**Polar metabolites in human esophageal cancer cell lines**

Esophageal cancer cell lines were cultured in DMEM/F12, F12 or RPMI 1640 with fetal bovine serum, washed in cold saline and extracted with cold 80% methanol. Polar metabolites were quantified by hydrophilic interaction chromatography with positive-mode triple-quadrupole mass spectrometry; lines grown in different media are pooled.

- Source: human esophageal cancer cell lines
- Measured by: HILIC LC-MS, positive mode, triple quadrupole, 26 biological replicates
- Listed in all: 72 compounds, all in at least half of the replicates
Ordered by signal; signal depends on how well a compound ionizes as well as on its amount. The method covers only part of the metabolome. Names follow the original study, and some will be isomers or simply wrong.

| rank | molecule | detected in |
| --- | --- | --- |
| 1 | Proline | 26/26 |
| 2 | Creatine | 26/26 |
| 3 | Isoleucine | 26/26 |
| 4 | Betaine | 26/26 |
| 5 | Leucine | 26/26 |
| 6 | Choline | 26/26 |
| 7 | CAR 2:0 | 26/26 |
| 8 | Glutamine | 26/26 |
| 9 | Arginine | 26/26 |
| 10 | Glutamic acid | 26/26 |
| 11 | Phenylalanine | 26/26 |
| 12 | Histidine | 26/26 |
| 13 | Thiamine | 26/26 |
| 14 | Carnitine | 26/26 |
| 15 | Putrescine | 26/26 |
| 16 | Butyrylcarnitine or Isobutyrylcarnitine | 26/26 |
| 17 | Gamma-butyrobetaine | 26/26 |
| 18 | Creatinine | 26/26 |
| 19 | Valine | 26/26 |
| 20 | Ornithine | 26/26 |
| 21 | Pyroglutamic acid | 26/26 |
| 22 | Glycerophosphocholine | 26/26 |
| 23 | Lysine | 26/26 |
| 24 | Hydroxyproline | 26/26 |
| 25 | Asparagine | 26/26 |
| 26 | Taurine | 26/26 |
| 27 | CAR 3:0 | 26/26 |
| 28 | Alanine | 26/26 |
| 29 | Tryptophan | 26/26 |
| 30 | Aspartic acid | 26/26 |
| 31 | Valerylcarnitine or Isovalerylcarnitine or 2-Methylbutyroylcarnitine | 26/26 |
| 32 | Symmetric dimethylarginine or Asymmetric dimethylarginine | 26/26 |
| 33 | Methionine | 26/26 |
| 34 | 1-Methylnicotinamide | 25/26 |
| 35 | Nicotinamide | 26/26 |
| 36 | Threonine | 26/26 |
| 37 | Serine | 26/26 |
| 38 | GABA | 26/26 |
| 39 | Tyrosine | 26/26 |
| 40 | Allantoin | 26/26 |
| 41 | Dimethylglycine | 26/26 |
| 42 | beta-Alanine | 21/26 |
| 43 | Methionine sulfoxide | 26/26 |
| 44 | Carnosine | 26/26 |
| 45 | CAR 3:0;DC | 26/26 |
| 46 | CAR 16:0 | 26/26 |
| 47 | N-Carbamoyl-beta-alanine | 25/26 |
| 48 | Citrulline | 26/26 |
| 49 | Adenosine | 26/26 |
| 50 | CAR 18:1 | 25/26 |
| 51 | CAR 6:0 | 26/26 |
| 52 | NMMA | 21/26 |
| 53 | Kynurenic acid | 21/26 |
| 54 | 2'-Deoxycytidine | 26/26 |
| 55 | Xanthosine | 21/26 |
| 56 | CAR 14:0 | 24/26 |
| 57 | 2'-Deoxyadenosine | 26/26 |
| 58 | Glycine | 26/26 |
| 59 | Homocysteine | 26/26 |
| 60 | Sarcosine | 23/26 |
| 61 | CAR 18:0 | 23/26 |
| 62 | S-Adenosylhomocysteine | 24/26 |
| 63 | Thymidine | 24/26 |
| 64 | Anthranilic acid | 26/26 |
| 65 | Serotonin | 20/26 |
| 66 | CAR 12:0 | 25/26 |
| 67 | Acetylglycine | 23/26 |
| 68 | Heptanoylcarnitine | 21/26 |
| 69 | Hexose | 16/26 |
| 70 | Anserine | 21/26 |
| 71 | 5-Hydroxyindoleacetic acid | 22/26 |
| 72 | CAR 20:4 | 15/26 |

Proline is clearly the strongest signal, and creatine ranks second, ahead of the branched-chain amino acids, consistent with an active creatine–phosphocreatine energy buffer in these lines. Signal intensity reflects ionization efficiency as well as amount, so glycine and hexose likely rank lower than their true abundance.